Title: Plasmodium falciparum PF3D7_1142400 (coproporphyrinogen oxidase)

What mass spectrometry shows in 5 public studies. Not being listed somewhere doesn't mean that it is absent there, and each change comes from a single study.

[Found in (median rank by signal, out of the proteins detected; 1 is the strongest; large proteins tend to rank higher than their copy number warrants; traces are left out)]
* asexual blood stage (Plasmodium falciparum with Homo sapiens); #610 of 5900 (1 study)
* gametocytes; #1200 of 4300 (1 study)
* cultured cells; #1200 of 3800 (2 studies)
* cultured cells (Plasmodium falciparum with Homo sapiens); #1300 of 2600 (1 study)

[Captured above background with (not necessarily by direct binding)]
* GFP-trap pull-downs from nuclear extract of mixed-stage asexual Plasmodium falciparum 3D7 parasites | BDP1-GFP pull-down vs control beads | 4.1-fold (n=4)